Title: Oryza sativa Os03g0700400 (Putative linoleate 9S-lipoxygenase 3)

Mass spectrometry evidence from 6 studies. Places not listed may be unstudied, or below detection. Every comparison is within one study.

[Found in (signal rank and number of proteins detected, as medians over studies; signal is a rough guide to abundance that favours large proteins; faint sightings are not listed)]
- leaf (Oryza sativa with Magnaporthe oryzae) [#1300 of 2300 (1 study)]
- seed [#2700 of 6000 (1 study)]
- seedling [#2800 of 4200 (1 study)]
- leaf [#4300 of 7500 (5 studies, 470 to 5500)]

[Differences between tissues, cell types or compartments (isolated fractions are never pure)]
- seed vs leaf [Oryza sativa]: 8.3-fold lower (n=3)